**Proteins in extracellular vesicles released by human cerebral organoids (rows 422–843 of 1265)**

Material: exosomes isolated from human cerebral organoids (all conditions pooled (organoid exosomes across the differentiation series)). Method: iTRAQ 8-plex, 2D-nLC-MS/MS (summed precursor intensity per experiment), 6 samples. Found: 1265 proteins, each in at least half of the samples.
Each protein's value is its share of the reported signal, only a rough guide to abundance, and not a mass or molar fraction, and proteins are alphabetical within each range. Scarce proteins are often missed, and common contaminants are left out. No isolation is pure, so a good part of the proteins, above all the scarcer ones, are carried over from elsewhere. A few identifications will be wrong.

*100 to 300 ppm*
Gene,Protein name,Annotated in
ACLY,ATP-citrate synthase,cytoplasm and cytosol
ACOT7,Cytosolic acyl coenzyme A thioester hydrolase,cytoplasm and cytosol
ACTN4,Alpha-actinin-4,nucleus and cytoplasm
ACTR2,Actin-related protein 2,cytoplasm and cytoskeleton
AK1,Adenylate kinase isoenzyme 1,cytoplasm
ALDH8A1,2-aminomuconic semialdehyde dehydrogenase,cytoplasm
ALDOC,Fructose-bisphosphate aldolase C,
ANXA1,Annexin A1,nucleus and cytoplasm
ANXA4,Annexin A4,zymogen granule membrane
AP2A2,AP-2 complex subunit alpha-2,cell membrane and membrane
APLP2,Amyloid beta precursor like protein 2,cell membrane and nucleus
ARF4,ADP-ribosylation factor 4,Golgi and membrane
ARPC4,Actin-related protein 2/3 complex subunit 4,cytoplasm and cytoskeleton
ATP6V1B2,"V-type proton ATPase subunit B, brain isoform",apical cell membrane and melanosome
ATP6V1E1,V-type proton ATPase subunit E 1,apical cell membrane and cytoplasmic vesicle
B2M,Beta-2-microglobulin,secreted and cell surface
B4GAT1,"Beta-1,4-glucuronyltransferase 1",Golgi
BCHE,Cholinesterase,secreted
BRK1,Protein BRICK1,cytoplasm and cytoskeleton
C1QBP,"Complement component 1 Q subcomponent-binding protein, mitochondrial",mitochondrion and nucleus
C4B,Complement C4-B,secreted and synapse
CA11,Carbonic anhydrase-related protein 11,secreted
CACNA2D2,Voltage-dependent calcium channel subunit alpha-2/delta-2,membrane
CAPZA1,F-actin-capping protein subunit alpha-1,cytoplasm and cytoskeleton
CCDC80,Coiled-coil domain-containing protein 80,secreted and extracellular space
CD200,OX-2 membrane glycoprotein,cell membrane
CNDP2,Cytosolic non-specific dipeptidase,cytoplasm
CNP,"2',3'-cyclic-nucleotide 3'-phosphodiesterase",membrane and melanosome
COL2A1,Collagen alpha-1(II) chain,secreted and extracellular space
CORO1C,Coronin-1C,cell membrane and cell projection
CPXM2,Inactive carboxypeptidase-like protein X2,secreted
CTR9,RNA polymerase-associated protein CTR9 homolog,nucleus
CTSB,Cathepsin B,lysosome and melanosome
DAG1,Dystroglycan 1,secreted and extracellular space
DCX,Neuronal migration protein doublecortin,cytoplasm and cell projection
DECR1,"2,4-dienoyl-CoA reductase [(3E)-enoyl-CoA-producing], mitochondrial",mitochondrion
DHX9,ATP-dependent RNA helicase A,nucleus and nucleoplasm
DMBT1,Scavenger receptor cysteine-rich domain-containing protein DMBT1,secreted
DPYSL4,Dihydropyrimidinase-related protein 4,cytoplasm
DYNLL1,"Dynein light chain 1, cytoplasmic",cytoplasm and cytoskeleton
EDIL3,EGF-like repeat and discoidin I-like domain-containing protein 3,secreted
EEF1D,Elongation factor 1-delta,nucleus
EHD1,EH domain-containing protein 1,recycling endosome membrane and early endosome membrane
EIF5A,Eukaryotic translation initiation factor 5A-1,cytoplasm and nucleus
FAT1,Protocadherin Fat 1,cell membrane and nucleus
FLNB,Filamin-B,cytoplasm and cell cortex
FRAS1,Extracellular matrix organizing protein FRAS1,cell membrane
FTH1,Ferritin heavy chain,cytoplasm and lysosome
GARS1,Glycine--tRNA ligase,cytoplasm and cell projection
GATM,"Glycine amidinotransferase, mitochondrial",mitochondrion and cytoplasm
GDF15,Growth/differentiation factor 15,secreted
GNAI1,Guanine nucleotide-binding protein G(i) subunit alpha-1,nucleus and cytoplasm
GNAI3,Guanine nucleotide-binding protein G(i) subunit alpha-3,cytoplasm and cell membrane
GNG12,Guanine nucleotide-binding protein G(I)/G(S)/G(O) subunit gamma-12,cell membrane
H2AX/H2AC1,Histone H2AX,nucleus and chromosome
HINT1,Adenosine 5'-monophosphoramidase HINT1,cytoplasm and nucleus
HMGA1,High mobility group protein HMG-I/HMG-Y,nucleus and chromosome
HNRNPA2B1,Heterogeneous nuclear ribonucleoproteins A2/B1,nucleus and nucleoplasm
HNRNPL,Heterogeneous nuclear ribonucleoprotein L,nucleus and nucleoplasm
HPCAL1/HPCA/NCALD,Hippocalcin-like protein 1,membrane
IGFBP3,Insulin-like growth factor-binding protein 3,secreted and nucleus
IGSF3,Immunoglobulin superfamily member 3,membrane
ILF3,Interleukin enhancer-binding factor 3,nucleus and nucleolus
ITIH5,Inter-alpha-trypsin inhibitor heavy chain H5,secreted
KRAS,GTPase KRas,cell membrane and endomembrane system
LAMB1,Laminin subunit beta-1,secreted and extracellular space
LIN28A,Protein lin-28 homolog A,cytoplasm and rough endoplasmic reticulum
LPL,Lipoprotein lipase,cell membrane and secreted
LSAMP,Limbic system-associated membrane protein,cell membrane
MFAP2,Microfibrillar-associated protein 2,secreted and extracellular space
MSN,Moesin,cell membrane and cytoplasm
MUC13,Mucin-13,cell membrane and apical cell membrane
MYL12A/MYL12B/MYL9,Myosin regulatory light chain 12A,
MYL6,Myosin light polypeptide 6,
NACA,"Nascent polypeptide-associated complex subunit alpha, muscle-specific form",cytoplasm and nucleus
NAP1L1,Nucleosome assembly protein 1-like 1,nucleus and melanosome
NAP1L4,Nucleosome assembly protein 1-like 4,nucleus and cytoplasm
NAPB,Beta-soluble NSF attachment protein,membrane
NARS1,"Asparagine--tRNA ligase, cytoplasmic",cytoplasm
NCKAP1,Nck-associated protein 1,cell membrane and cell projection
NID1,Nidogen-1,secreted and extracellular space
NID2,Nidogen-2,secreted and extracellular space
NONO,Non-POU domain-containing octamer-binding protein,nucleus and nucleolus
NPTXR,Neuronal pentraxin receptor,membrane
NTM,Neurotrimin,cell membrane
NUTF2,Nuclear transport factor 2,cytoplasm and cytosol
OTC,"Ornithine transcarbamylase, mitochondrial",mitochondrion
P4HB,Protein disulfide-isomerase,endoplasmic reticulum and melanosome
PALM,Paralemmin-1,cell membrane and cell projection
PCBP1,Poly(rC)-binding protein 1,nucleus and cytoplasm
PDIA4,Protein disulfide-isomerase A4,endoplasmic reticulum and melanosome
PFN2,Profilin-2,cytoplasm and cytoskeleton
PGRMC1,Membrane-associated progesterone receptor component 1,microsome membrane and smooth endoplasmic reticulum membrane
PHB2,Prohibitin-2,mitochondrion and cytoplasm
PLEC,Plectin,cytoplasm and cytoskeleton
PODXL,Podocalyxin,apical cell membrane and cell projection
PPP1CB,Serine/threonine-protein phosphatase PP1-beta catalytic subunit,cytoplasm and nucleus
PPP2CA/PPP2CB,Serine/threonine-protein phosphatase 2A catalytic subunit alpha isoform,cytoplasm and nucleus
PRCP,Lysosomal Pro-X carboxypeptidase,lysosome
PRDX4,Peroxiredoxin-4,cytoplasm and endoplasmic reticulum
PRKAR2B,cAMP-dependent protein kinase type II-beta regulatory subunit,cytoplasm and cell membrane
PRPS1/PRPS2,Ribose-phosphate pyrophosphokinase 1,
PSMB5,Proteasome subunit beta type-5,cytoplasm and nucleus
PSMB6,Proteasome subunit beta type-6,cytoplasm and nucleus
PTGFRN,Prostaglandin F2 receptor negative regulator,endoplasmic reticulum and Golgi
QSOX1,Sulfhydryl oxidase 1,Golgi and secreted
RAB10,Ras-related protein Rab-10,cytoplasmic vesicle membrane and Golgi
RAB11B/RAB11A,Ras-related protein Rab-11B,recycling endosome membrane and cytoplasmic vesicle
RAB14,Ras-related protein Rab-14,recycling endosome and early endosome membrane
RAB5B,Ras-related protein Rab-5B,cell membrane and early endosome membrane
RALA,Ras-related protein Ral-A,cell membrane and cleavage furrow
RALGAPA1,Ral GTPase-activating protein subunit alpha-1,cytoplasm and nucleus
RARRES2,Retinoic acid receptor responder protein 2,secreted
RPL10/RPL10L,Large ribosomal subunit protein uL16,cytoplasm
RPL12,Large ribosomal subunit protein uL11,cytoplasm
RPL13,Large ribosomal subunit protein eL13,cytoplasm
RPL7,Large ribosomal subunit protein uL30,cytoplasm
RPLP0/RPLP0P6,Large ribosomal subunit protein uL10,nucleus and cytoplasm
RPLP1,Large ribosomal subunit protein P1,
RPS3,Small ribosomal subunit protein uS3,cytoplasm and nucleus
RPS6,Small ribosomal subunit protein eS6,cytoplasm and nucleus
RPSA/RPSA2,Small ribosomal subunit protein uS2,cell membrane and cytoplasm
RTN4,Reticulon-4,endoplasmic reticulum and cell membrane
RUVBL2,RuvB-like 2,nucleus and nucleoplasm
SARS1,"Serine--tRNA ligase, cytoplasmic",cytoplasm and nucleus
SEPTIN11,Septin-11,cytoplasm and cytoskeleton
SEPTIN7,Septin-7,cytoplasm and chromosome
SNAP25,Synaptosomal-associated protein 25,cytoplasm and perinuclear region
SNRPD2,Small nuclear ribonucleoprotein Sm D2,cytoplasm and cytosol
SNRPN/SNRPB,Small nuclear ribonucleoprotein-associated protein N,nucleus
SRC,Proto-oncogene tyrosine-protein kinase Src,cell membrane and mitochondrion
STIP1,Stress-induced-phosphoprotein 1,cytoplasm and nucleus
STX1B,Syntaxin-1B,membrane and nucleus
SYT1,Synaptotagmin-1,cytoplasmic vesicle and secretory vesicle membrane
TENM2,Teneurin-2,cell membrane and presynaptic cell membrane
TGFB2,Transforming growth factor beta-2 proprotein,secreted and extracellular space
THBS4,Thrombospondin-4,endoplasmic reticulum and sarcoplasmic reticulum
TMEFF1,Tomoregulin-1,cell membrane
TPM4/TPM2,Tropomyosin alpha-4 chain,cytoplasm and cytoskeleton
UBE2N/UBE2NL,Ubiquitin-conjugating enzyme E2 N,nucleus and cytoplasm
VCL,Vinculin,cell membrane and cell junction
VDAC3,Non-selective voltage-gated ion channel VDAC3,mitochondrion and membrane
WDR1,WD repeat-containing protein 1,cytoplasm and cytoskeleton
WFIKKN2,"WAP, Kazal, immunoglobulin, Kunitz and NTR domain-containing protein 2",secreted

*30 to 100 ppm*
Gene,Protein,Annotated in
AARS1,"Alanine--tRNA ligase, cytoplasmic",cytoplasm and nucleus
ACAA1,"3-ketoacyl-CoA thiolase, peroxisomal",peroxisome
ACAA2,"3-ketoacyl-CoA thiolase, mitochondrial",mitochondrion
ACO2,"Aconitate hydratase, mitochondrial",mitochondrion
ADD2,Beta-adducin,cytoplasm and cytoskeleton
ADH5,Alcohol dehydrogenase class-3,cytoplasm
AKAP12,A-kinase anchor protein 12,cytoplasm and cell cortex
AKR1B1,Aldo-keto reductase family 1 member B1,cytoplasm
ALDOB,Fructose-bisphosphate aldolase B,cytoplasm and cytosol
ANP32A,Acidic leucine-rich nuclear phosphoprotein 32 family member A,nucleus and cytoplasm
ANXA7,Annexin A7,
AOC3/AOC2,Amine oxidase [copper-containing] 3,cell membrane
AP2A1,AP-2 complex subunit alpha-1,cell membrane and membrane
AP2M1,AP-2 complex subunit mu,cell membrane and membrane
ARCN1,Coatomer subunit delta,cytoplasm and Golgi
ARG1,Arginase-1,cytoplasm and cytoplasmic granule
ARHGDIA,Rho GDP-dissociation inhibitor 1,cytoplasm
ARL3,ADP-ribosylation factor-like protein 3,Golgi and cytoplasm
ARPC1A,Actin-related protein 2/3 complex subunit 1A,cytoplasm and cytoskeleton
ARPC2,Actin-related protein 2/3 complex subunit 2,cytoplasm and cytoskeleton
ATIC,Bifunctional purine biosynthesis protein ATIC,cytoplasm and cytosol
ATP5F1C,"ATP synthase F(1) complex subunit gamma, mitochondrial",mitochondrion
ATP5PO,"ATP synthase peripheral stalk subunit OSCP, mitochondrial",mitochondrion
ATP6V1A,V-type proton ATPase catalytic subunit A,cytoplasm and cytosol
BANF1,Barrier-to-autointegration factor,nucleus and chromosome
BDNF,Neurotrophic factor BDNF precursor form,secreted
BGN,Biglycan,secreted and extracellular space
BMP1,Bone morphogenetic protein 1,Golgi and secreted
CAMK2D,Calcium/calmodulin-dependent protein kinase type II subunit delta,cell membrane and sarcolemma
CAMKV,CaM kinase-like vesicle-associated protein,cell membrane and cytoplasmic vesicle membrane
CAPZB,F-actin-capping protein subunit beta,cytoplasm and cytoskeleton
CASK,Peripheral plasma membrane protein CASK,nucleus and cytoplasm
CBR1,Carbonyl reductase [NADPH] 1,cytoplasm
CBX3/CBX1,Chromobox protein homolog 3,nucleus
CD276,CD276 antigen,membrane
CD47,Leukocyte surface antigen CD47,cell membrane
CD82,CD82 antigen,cell membrane and cytoplasmic vesicle
CDH2,Cadherin-2,cell membrane and sarcolemma
CELSR2,Cadherin EGF LAG seven-pass G-type receptor 2,cell membrane
CILP2,Cartilage intermediate layer protein 2,secreted and extracellular space
CKAP4,Cytoskeleton-associated protein 4,endoplasmic reticulum and cell membrane
CLTA,Clathrin light chain A,cytoplasmic vesicle membrane and membrane
CNTFR,Ciliary neurotrophic factor receptor subunit alpha,cell membrane
COL14A1,Collagen alpha-1(XIV) chain,secreted and extracellular space
COL5A1,Collagen alpha-1(V) chain,secreted and extracellular space
COMP,Cartilage oligomeric matrix protein,secreted and extracellular space
COTL1,Coactosin-like protein,cytoplasm and cytoskeleton
CRYZ,Quinone oxidoreductase,cytoplasm
CS,"Citrate synthase, mitochondrial",mitochondrion
CSE1L,Exportin-2,cytoplasm and nucleus
CTNND1,Catenin delta-1,cell junction and adherens junction
CTSD,Cathepsin D,lysosome and melanosome
CYB5R3,NADH-cytochrome b5 reductase 3,endoplasmic reticulum and mitochondrion
CYFIP2,Cytoplasmic FMR1-interacting protein 2,cytoplasm and nucleus
CYRIB,CYFIP-related Rac1 interactor B,membrane and mitochondrion
DBI,Acyl-CoA-binding protein,endoplasmic reticulum and Golgi
DDX17,Probable ATP-dependent RNA helicase DDX17,nucleus and nucleolus
DDX39B,Spliceosome RNA helicase DDX39B,nucleus and cytoplasm
DDX3X/DDX3Y,ATP-dependent RNA helicase DDX3X,cell membrane and nucleus
DIP2B,Disco-interacting protein 2 homolog B,cell projection and dendrite
DLK1,Protein delta homolog 1,membrane and cytoplasm
DPYD,Dihydropyrimidine dehydrogenase [NADP(+)],cytoplasm
DPYS,Dihydropyrimidinase,
DSTN,Destrin,
DTD1,D-aminoacyl-tRNA deacylase 1,nucleus and cytoplasm
DYNC1LI1,Cytoplasmic dynein 1 light intermediate chain 1,cytoplasm and chromosome
ECHS1,"Enoyl-CoA hydratase, mitochondrial",mitochondrion
EEA1,Early endosome antigen 1,cytoplasm and early endosome membrane
EEF1A2,Elongation factor 1-alpha 2,endoplasmic reticulum
EEF1B2,Elongation factor 1-beta,
EIF3B,Eukaryotic translation initiation factor 3 subunit B,cytoplasm and stress granule
EIF3F,Eukaryotic translation initiation factor 3 subunit F,cytoplasm
EMILIN2,EMILIN-2,secreted and extracellular space
EPB41L1,Band 4.1-like protein 1,cytoplasm and cytoskeleton
EPCAM,Epithelial cell adhesion molecule,lateral cell membrane and cell junction
EPHB1/EPHB3/EPHA8,Ephrin type-B receptor 1,cell membrane and early endosome membrane
ERP44,Endoplasmic reticulum resident protein 44,endoplasmic reticulum
ESD,S-formylglutathione hydrolase,cytoplasm and cytoplasmic vesicle
FABP5,Fatty acid-binding protein 5,cytoplasm and nucleus
FABP7,"Fatty acid-binding protein, brain",cytoplasm
FAH,Fumarylacetoacetase,
FBN2,Fibrillin-2,secreted and extracellular space
FDPS,Farnesyl pyrophosphate synthase,cytoplasm
FHL1,Four and a half LIM domains protein 1,cytoplasm and nucleus
FLOT1,Flotillin-1,cell membrane and endosome
FLOT2,Flotillin-2,cell membrane and membrane
FNBP1L,Formin-binding protein 1-like,cytoplasm and cytoskeleton
FREM2,FRAS1-related extracellular matrix protein 2,cell membrane
FTL,Ferritin light chain,cytoplasmic vesicle and autophagosome
GALNT16,Polypeptide N-acetylgalactosaminyltransferase 16,Golgi
GLB1,Beta-galactosidase,lysosome and cytoplasm
GLO1,Lactoylglutathione lyase,
GLUL,Glutamine synthetase,cytoplasm and cytosol
GNA11/GNA14,Guanine nucleotide-binding protein subunit alpha-11,cell membrane and cytoplasm
GNAZ,Guanine nucleotide-binding protein G(z) subunit alpha,membrane
GNG4,Guanine nucleotide-binding protein G(I)/G(S)/G(O) subunit gamma-4,cell membrane
GPRIN1,G protein-regulated inducer of neurite outgrowth 1,cell membrane and cell projection
GRHPR,Glyoxylate reductase/hydroxypyruvate reductase,
GRIPAP1,GRIP1-associated protein 1,early endosome membrane and recycling endosome membrane
H1-0,Histone H1.0,nucleus and chromosome
HK1,Hexokinase-1,mitochondrion and cytoplasm
HLA-A,"HLA class I histocompatibility antigen, A alpha chain",cell membrane and endoplasmic reticulum
HMGB3,High mobility group protein B3,nucleus and chromosome
HMGCS1,"Hydroxymethylglutaryl-CoA synthase, cytoplasmic",cytoplasm
HNRNPA0,Heterogeneous nuclear ribonucleoprotein A0,nucleus
HSD17B10,3-hydroxyacyl-CoA dehydrogenase type-2,mitochondrion
HSD17B4,Peroxisomal multifunctional enzyme type 2,peroxisome
HSPH1,Heat shock protein 105 kDa,cytoplasm
IGF2,Insulin-like growth factor 2,secreted
IGF2BP1,Insulin-like growth factor 2 mRNA-binding protein 1,nucleus and cytoplasm
IMPDH2,Inosine-5'-monophosphate dehydrogenase 2,cytoplasm and nucleus
IPO5,Importin-5,cytoplasm and nucleus
ITGB1,Integrin beta-1,cell membrane and cell projection
ITM2B,Integral membrane protein 2B,Golgi and cell membrane
JUP,Junction plakoglobin,cell junction and adherens junction
KHDRBS1,"KH domain-containing, RNA-binding, signal transduction-associated protein 1",nucleus and cytoplasm
KIF5B,Kinesin-1 heavy chain,cytoplasm and cytoskeleton
KLKB1,Plasma kallikrein,secreted
KPNA4,Importin subunit alpha-3,cytoplasm and nucleus
LAMA2,Laminin subunit alpha-2,secreted and extracellular space
LANCL1,Glutathione S-transferase LANCL1,cytoplasm and cell membrane
LDLR,Low-density lipoprotein receptor,cell membrane and membrane
LFNG,"Beta-1,3-N-acetylglucosaminyltransferase lunatic fringe",Golgi
LIN7C,Protein lin-7 homolog C,cell membrane and basolateral cell membrane
LINGO1,Leucine-rich repeat and immunoglobulin-like domain-containing nogo receptor-interacting protein 1,cell membrane
LMNA,Prelamin-A/C,nucleus and nucleoplasm
LMNB1,Lamin-B1,nucleus
LTBP1,Latent-transforming growth factor beta-binding protein 1,secreted and extracellular space
LTBP3,Latent-transforming growth factor beta-binding protein 3,secreted and extracellular space
LYPLA1,Acyl-protein thioesterase 1,cytoplasm and cell membrane
MAP1LC3B/MAP1LC3B2,Microtubule-associated protein 1 light chain 3 beta,cytoplasmic vesicle and autophagosome membrane
MAPK1,Mitogen-activated protein kinase 1,cytoplasm and cytoskeleton
MAPRE1,Microtubule-associated protein RP/EB family member 1,cytoplasm and cytoskeleton
MATR3,Matrin-3,nucleus
MDH1,"Malate dehydrogenase, cytoplasmic",cytoplasm and cytosol
METRNL,Meteorin-like protein,secreted
MMP15,Matrix metalloproteinase-15,membrane
MMRN1,Multimerin-1,secreted
MPST,3-mercaptopyruvate sulfurtransferase,cytoplasm and mitochondrion
MRC2,C-type mannose receptor 2,membrane
MTHFD1,"C-1-tetrahydrofolate synthase, cytoplasmic",cytoplasm
MTPN,Myotrophin,cytoplasm and nucleus
MVB12B,Multivesicular body subunit 12B,endosome and late endosome membrane
MXRA5,Matrix-remodeling-associated protein 5,secreted
NAGLU,Alpha-N-acetylglucosaminidase,lysosome
NECAB2,N-terminal EF-hand calcium-binding protein 2,cytoplasm and cell projection
NEFM,Neurofilament medium polypeptide,cytoplasm and cytoskeleton
NME1,Nucleoside diphosphate kinase A,cytoplasm and nucleus
NOLC1,Nucleolar and coiled-body phosphoprotein 1,nucleus and nucleolus
NOTCH3,Neurogenic locus notch homolog protein 3,cell membrane and nucleus
NPEPPS,Puromycin-sensitive aminopeptidase,cytoplasm and cytosol
NPTN,Neuroplastin,cell membrane and postsynaptic density
NRP1,Neuropilin-1,secreted and mitochondrion
NSG2,Neuronal vesicle trafficking-associated protein 2,membrane and Golgi
NUCB1,Nucleobindin-1,Golgi and cytoplasm
NUDT21,Cleavage and polyadenylation specificity factor subunit 5,nucleus and cytoplasm
PA2G4,Proliferation-associated protein 2G4,cytoplasm and nucleus
PABPC1/PABPC3,Polyadenylate-binding protein 1,cytoplasm and stress granule
PAFAH1B2,Platelet-activating factor acetylhydrolase IB subunit alpha2,cytoplasm
PAFAH1B3,Platelet-activating factor acetylhydrolase IB subunit alpha1,cytoplasm
PAK3/PAK1,Serine/threonine-protein kinase PAK 3,cytoplasm
PAM,Peptidyl-glycine alpha-amidating monooxygenase,cytoplasmic vesicle and secretory vesicle membrane
PARP1,Poly [ADP-ribose] polymerase 1,chromosome and nucleus
PCDHGB6/PCDHGB7,Protocadherin gamma-B6,cell membrane
PCMT1,Protein-L-isoaspartate(D-aspartate) O-methyltransferase,cytoplasm and cytosol
PCSK1,Neuroendocrine convertase 1,cytoplasmic vesicle and secretory vesicle
PCSK2,Neuroendocrine convertase 2,cytoplasmic vesicle and secretory vesicle
PDCD6,Programmed cell death protein 6,endoplasmic reticulum and cytoplasmic vesicle
PEA15,Astrocytic phosphoprotein PEA-15,cytoplasm
PEF1,Peflin,cytoplasm and endoplasmic reticulum
PFKM,"ATP-dependent 6-phosphofructokinase, muscle type",cytoplasm
PGLYRP2,N-acetylmuramoyl-L-alanine amidase,secreted and membrane
PGM1,Phosphoglucomutase-1,cytoplasm
PLAT,Tissue-type plasminogen activator,secreted and extracellular space
PLXNA1,Plexin-A1,cell membrane
PLXNB2,Plexin-B2,cell membrane
PON1,Serum paraoxonase/arylesterase 1,secreted and extracellular space
PPA1,Inorganic pyrophosphatase,cytoplasm
PRDX3,"Thioredoxin-dependent peroxide reductase, mitochondrial",mitochondrion and cytoplasm
PRKACB/PRKACA,cAMP-dependent protein kinase catalytic subunit beta,cytoplasm and cell membrane
PRKAR2A,cAMP-dependent protein kinase type II-alpha regulatory subunit,cytoplasm and cell membrane
PRKDC,DNA-dependent protein kinase catalytic subunit,nucleus and nucleolus
PROM1,Prominin-1,apical cell membrane and cell projection
PRRT2,Proline-rich transmembrane protein 2,cell membrane and presynaptic cell membrane
PSIP1,PC4 and SFRS1-interacting protein,nucleus
PSMB2,Proteasome subunit beta type-2,cytoplasm and nucleus
PSMC1,26S proteasome regulatory subunit 4,cytoplasm and nucleus
PSMC2,26S proteasome regulatory subunit 7,cytoplasm
PSMC3,26S proteasome regulatory subunit 6A,cytoplasm and nucleus
PSMC5,26S proteasome regulatory subunit 8,cytoplasm and nucleus
PSMD11,26S proteasome non-ATPase regulatory subunit 11,nucleus and cytoplasm
PSMD12,26S proteasome non-ATPase regulatory subunit 12,
PSMD14,26S proteasome non-ATPase regulatory subunit 14,
PSMD2,26S proteasome non-ATPase regulatory subunit 2,
PSMD6,26S proteasome non-ATPase regulatory subunit 6,
PSMD7,26S proteasome non-ATPase regulatory subunit 7,
PTMA,Prothymosin alpha,nucleus
PTX3,Pentraxin-related protein PTX3,secreted
RAB35,Ras-related protein Rab-35,cell membrane and membrane
RAB5C,Ras-related protein Rab-5C,cell membrane and early endosome membrane
RAB8A,Ras-related protein Rab-8A,cell membrane and Golgi
RAP2B/RAP2A,Ras-related protein Rap-2b,recycling endosome membrane
RCC2,Protein RCC2,nucleus and nucleolus
RCN1,Reticulocalbin-1,endoplasmic reticulum
RDX,Radixin,cell membrane and cytoplasm
RPL10A,Large ribosomal subunit protein uL1,cytoplasm
RPL11,Large ribosomal subunit protein uL5,nucleus and nucleolus
RPL13A,Large ribosomal subunit protein uL13,cytoplasm
RPL14,Large ribosomal subunit protein eL14,cytoplasm
RPL18A,Large ribosomal subunit protein eL20,cytoplasm
RPL21,Large ribosomal subunit protein eL21,cytoplasm and cytosol
RPL22,Large ribosomal subunit protein eL22,cytoplasm
RPL23,Large ribosomal subunit protein uL14,cytoplasm
RPL23A,Large ribosomal subunit protein uL23,cytoplasm and nucleus
RPL24,Large ribosomal subunit protein eL24,cytoplasm
RPL27A,Large ribosomal subunit protein uL15,cytoplasm
RPL3,Large ribosomal subunit protein uL3,nucleus and nucleolus
RPL7A,Large ribosomal subunit protein eL8,cytoplasm
RPL8,Large ribosomal subunit protein uL2,cytoplasm
RPN1,Dolichyl-diphosphooligosaccharide--protein glycosyltransferase subunit 1,endoplasmic reticulum and melanosome
RPN2,Dolichyl-diphosphooligosaccharide--protein glycosyltransferase subunit 2,endoplasmic reticulum
RPS11,Small ribosomal subunit protein uS17,cytoplasm and nucleus
RPS12,Small ribosomal subunit protein eS12,cytoplasm and nucleus
RPS14,Small ribosomal subunit protein uS11,cytoplasm and nucleus
RPS16,Small ribosomal subunit protein uS9,cytoplasm and nucleus
RPS18,Small ribosomal subunit protein uS13,cytoplasm
RPS2,Small ribosomal subunit protein uS5,cytoplasm and nucleus
RPS20,Small ribosomal subunit protein uS10,cytoplasm
RPS24,Small ribosomal subunit protein eS24,cytoplasm and nucleus
RPS3A,Small ribosomal subunit protein eS1,cytoplasm and nucleus
RPS5,Small ribosomal subunit protein uS7,cytoplasm and nucleus
RPS9,Small ribosomal subunit protein uS4,cytoplasm and nucleus
RRBP1,Ribosome-binding protein 1,endoplasmic reticulum
RUFY3,Protein RUFY3,cytoplasm and endomembrane system
SCG3,Secretogranin-3,cytoplasmic vesicle and secretory vesicle
SCUBE2,"Signal peptide, CUB and EGF-like domain-containing protein 2",secreted and cell surface
SDK1,Protein sidekick-1,cell membrane and synapse
SELENBP1,Methanethiol oxidase,nucleus and cytoplasm
SELENOF,Selenoprotein F,endoplasmic reticulum
SEPTIN5,Septin-5,cytoplasm and cytoskeleton
SERBP1,SERPINE1 mRNA-binding protein 1,cytoplasm and nucleus
SFPQ,"Splicing factor, proline- and glutamine-rich",nucleus and cytoplasm
SH3GL1,Endophilin-A2,cytoplasm and early endosome membrane
SHMT2,"Serine hydroxymethyltransferase, mitochondrial",mitochondrion and cytoplasm
SLC1A3,Excitatory amino acid transporter 1,cell membrane
SLC25A6,ADP/ATP translocase 3,mitochondrion and membrane
SLIT2,Slit homolog 2 protein,secreted
SNAP91,Clathrin coat assembly protein AP180,cell membrane and membrane
SND1,Staphylococcal nuclease domain-containing protein 1,cytoplasm and nucleus
SNRPE,Small nuclear ribonucleoprotein E,cytoplasm and cytosol
SNRPF,Small nuclear ribonucleoprotein F,cytoplasm and cytosol
SORD,Sorbitol dehydrogenase,mitochondrion and cell projection
SPARCL1,SPARC-like protein 1,secreted and extracellular space
SRP9,Signal recognition particle 9 kDa protein,cytoplasm
SRSF2,Serine/arginine-rich splicing factor 2,nucleus and nucleoplasm
SRSF3,Serine/arginine-rich splicing factor 3,nucleus and cytoplasm
SSRP1,FACT complex subunit SSRP1,nucleus and nucleolus
STC2,Stanniocalcin-2,secreted
STMN2,Stathmin-2,cytoplasm and perinuclear region
SYNCRIP,Heterogeneous nuclear ribonucleoprotein Q,cytoplasm and microsome
TENM3,Teneurin-3,cell membrane and cell projection
TMEM209,Transmembrane protein 209,membrane and nucleus
TRIM28,Transcription intermediary factor 1-beta,nucleus
TSG101,Tumor susceptibility gene 101 protein,cytoplasm and early endosome membrane
TSPAN6,Tetraspanin-6,membrane
TSSK4,Testis-specific serine/threonine-protein kinase 4,cytoplasmic vesicle and secretory vesicle
TST,Thiosulfate sulfurtransferase,mitochondrion
TUBB4A,Tubulin beta-4A chain,cytoplasm and cytoskeleton
TXN,Thioredoxin,nucleus and cytoplasm
USP5,Ubiquitin carboxyl-terminal hydrolase 5,cytoplasm and stress granule
VAMP2,Vesicle-associated membrane protein 2,cytoplasmic vesicle and secretory vesicle
VIT,Vitrin,secreted and extracellular space
VLDLR,Very low-density lipoprotein receptor,cell membrane and membrane
VPS35,Vacuolar protein sorting-associated protein 35,cytoplasm and membrane
VSTM2L,V-set and transmembrane domain-containing protein 2-like protein,
XDH,Xanthine dehydrogenase/oxidase,cytoplasm and peroxisome
XPO1,Exportin-1,cytoplasm and nucleus
XRCC5,X-ray repair cross-complementing protein 5,nucleus and nucleolus